== At5g15750 (Alpha-L RNA-binding motif/Ribosomal protein S4 family protein), Arabidopsis thaliana ==

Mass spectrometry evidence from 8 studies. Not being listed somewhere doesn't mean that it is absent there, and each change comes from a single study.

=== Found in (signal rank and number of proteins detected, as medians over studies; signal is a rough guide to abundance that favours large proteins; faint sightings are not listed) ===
  mature pollen [rank 1800 of 3700 (1 study)]
  whole plant [rank 3500 of 10000 (1 study)]
  root [rank 3500 of 6200 (2 studies, 2300 to 4700)]
  seedling [rank 3900 of 5800 (1 study)]

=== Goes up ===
  Arabidopsis thaliana suspension cell cultures | phosphate vs phosphate-starved | 3.2-fold (n=4)
  Arabidopsis thaliana suspension cell cultures | phosphite vs phosphate-starved | 1.8-fold (n=4)
  Arabidopsis thaliana suspension cell cultures | phosphate vs phosphite | 1.6-fold (n=4)

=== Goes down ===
  Arabidopsis thaliana plants | nitrogen starvation vs control with nitrogen, in atg5 knockout | 1.8-fold (n=4)

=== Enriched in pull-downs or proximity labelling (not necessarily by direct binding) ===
  anti-FLAG immunoprecipitates from crosslinked nuclei of Arabidopsis thaliana seedlings | VRN1-FLAG line #37 IP vs IP in wild type without the transgene | 6.3-fold (n=2)